## GCOM1 (DNA-directed RNA polymerase II subunit GRINL1A), Homo sapiens

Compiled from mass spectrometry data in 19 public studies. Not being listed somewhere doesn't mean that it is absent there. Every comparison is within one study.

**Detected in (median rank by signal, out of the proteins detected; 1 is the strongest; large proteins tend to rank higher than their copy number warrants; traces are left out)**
- breast	rank 3200 of 7300 (1 study)
- SEM cells	rank 3500 of 8100 (1 study)
- foreskin fibroblasts	rank 3600 of 7200 (1 study)
- RKO cells	rank 3500 of 7000 (1 study)
- SUM159PT cells	rank 3700 of 7200 (1 study)
- skin-derived mast cells	rank 2800 of 4100 (1 study)
- urothelial cells (Homo sapiens with BK polyomavirus)	rank 3800 of 7500 (1 study)
- urothelial cells	rank 3900 of 7500 (1 study)
- MEL202 R625G-DEG cells	rank 4200 of 7900 (1 study)
- embryoid bodies	rank 4000 of 7200 (1 study)
- U937 cells	rank 3500 of 5400 (2 studies, 3100 to 4000)
- PL-21 cells	rank 3700 of 5700 (1 study)
- thoracic aorta	rank 4100 of 6800 (1 study)
- MAST109 cells	rank 4700 of 8700 (1 study)
- renal proximal tubular epithelial cells	rank 4500 of 7500 (1 study)
- A549-ACE2 cells (Homo sapiens with Severe acute respiratory syndrome coronavirus 2)	rank 4100 of 6300 (1 study)
- renal proximal tubular epithelial cells (Homo sapiens with BK polyomavirus)	rank 4500 of 7500 (1 study)
- SH-SY5Y cells	rank 4900 of 8700 (1 study)
- Mast97 cells	rank 5000 of 8700 (1 study)
- HT-29 cells	rank 4400 of 6800 (1 study)
- K029A cells	rank 4600 of 6600 (1 study)
- KCNR cells	rank 5500 of 8700 (1 study)
- PSN1 cells	rank 5600 of 8900 (1 study)
- iPSC-derived cardiomyocytes	rank 5900 of 8800 (2 studies, 4200 to 7600)

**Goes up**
- chronic BRAF-inhibitor resistant vs parental, both DMSO-treated — human K029A melanoma cells — 1.7x (n=3)
- day 59 duct-like organoids vs day 13 pancreatic progenitors — pancreatic cells differentiated in vitro from human embryonic stem cell line HUES8 — 1.4x (n=3)

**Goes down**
- triple-negative breast tumor vs matched adjacent non-tumor tissue — surgically resected breast tissue from patients with triple-negative breast cancer — 3.4x (n=9)

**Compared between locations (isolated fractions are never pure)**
- RKO cells vs iPSCs — Homo sapiens — 1.3x higher (n=3)

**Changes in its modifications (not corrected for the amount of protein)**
- S291 phosphorylation (H8Y6P7): 8 days vs 0 min of differentiation — human pluripotent stem cells differentiating into cerebral organoids — 1.3x lower (n=4)
- S658 phosphorylation (H8Y6P7): vvDD-IL2 vaccinia virus infection vs mock — human PANC-1 pancreatic carcinoma cells — 1.5x higher (n=4)
- S667 phosphorylation (H8Y6P7): vvDD-IL2 vaccinia virus infection vs mock — human PANC-1 pancreatic carcinoma cells — 1.5x lower (n=4)